== Staphylococcus aureus Gamma-aminobutyrate permease (SAUSA300_1231) ==

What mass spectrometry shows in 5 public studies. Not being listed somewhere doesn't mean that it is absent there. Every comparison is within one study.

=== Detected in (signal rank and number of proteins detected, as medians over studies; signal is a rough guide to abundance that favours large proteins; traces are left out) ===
• cultured cells | rank 830 of 1500 (3 studies, 460 to 970)

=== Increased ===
• Staphylococcus aureus USA300 LAC wild-type cells grown in TSB | 500 µM 2,2-dipyridyl (6 h) vs untreated | 1.9-fold (n=3)
• Staphylococcus aureus USA300 JE2 cultures in BHI broth | cefazolin (16 µg/mL) vs untreated | 2.8-fold (n=3)

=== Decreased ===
• cells of Staphylococcus aureus USA300 LAC grown in TSB | 6 h vs 3 h of growth | 1.7-fold (n=4)
• cells of Staphylococcus aureus USA300 LAC grown in TSB | 16 h vs 3 h of growth | 2.3-fold (n=4)

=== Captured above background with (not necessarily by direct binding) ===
• Staphylococcus aureus USA300 Lac (JE2) cells, UV-irradiated, biotin-clicked and streptavidin-enriched | 3 µM L15 probe vs DMSO | 2-fold (n=4)
• Staphylococcus aureus USA300 Lac (JE2) cells, UV-irradiated, biotin-clicked and streptavidin-enriched | 6 µM L15 probe vs DMSO | 2.4-fold (n=4)